**Zymomonas mobilis ZMO1716 Biopolymer transport protein ExbB**

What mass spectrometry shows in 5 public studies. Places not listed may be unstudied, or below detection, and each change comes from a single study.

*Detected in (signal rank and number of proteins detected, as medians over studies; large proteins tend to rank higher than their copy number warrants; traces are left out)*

  cultured cells | no. 160 of 1500 (5 studies, 58 to 270)

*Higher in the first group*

  cellobiose-adapted growth vs glucose growth [extracellular fraction (culture supernatant) of Zymomonas mobilis ZM4 expressing Caulobacter crescentus glycosyl hydrolase GH3]: 3x (n=3)
  minimal vs rich medium, anaerobic, stationary phase [Zymomonas mobilis ZM4 cells grown in minimal medium with glucose vs Zymomonas mobilis ZM4 cells grown in rich medium with glucose]: 1.7x (n=3)

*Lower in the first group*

  50% hydrolysate vs minimal medium [Zymomonas mobilis ZM4 cultures grown anaerobically]: 2.1x (n=3)
  100% hydrolysate vs minimal medium [Zymomonas mobilis ZM4 cultures grown anaerobically]: 3.5x (n=3)